# ATP-dependent protease ATPase subunit HslU (hslU), Cupriavidus metallidurans

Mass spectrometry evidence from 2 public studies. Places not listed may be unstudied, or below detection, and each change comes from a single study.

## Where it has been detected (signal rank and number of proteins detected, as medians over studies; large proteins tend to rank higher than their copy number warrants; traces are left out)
cultured cells: rank 180 of 1900 (2 studies, 120 to 240)

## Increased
Cupriavidus metallidurans CH34 cells in mineral water | copper ions (2 days) vs untreated | 2.1× (n=3)
Cupriavidus metallidurans CH34 cells in mineral water | copper ions (3 days) vs untreated | 2.3× (n=3)
Cupriavidus metallidurans CH34 cells in mineral water | copper ions (4 days) vs untreated | 2.2× (n=3)